Title: Patatin-like phospholipase, putative (PF3D7_0218600), Plasmodium falciparum

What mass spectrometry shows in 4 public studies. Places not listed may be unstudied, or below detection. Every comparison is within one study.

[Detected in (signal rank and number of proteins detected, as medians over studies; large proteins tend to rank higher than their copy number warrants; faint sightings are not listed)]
  asexual blood stage (Plasmodium falciparum with Homo sapiens)	#2700 of 5900 (1 study)
  gametocytes	#2400 of 4300 (1 study)
  cultured cells	#2300 of 3800 (2 studies, 1900 to 2800)

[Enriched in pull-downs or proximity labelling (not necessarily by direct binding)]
  streptavidin pull-downs from Plasmodium falciparum 3D7-iGP stage III gametocytes grown in human erythrocytes; SPM3-BirA*-GFP pull-down vs parental control pull-down: 2.4× (n=3)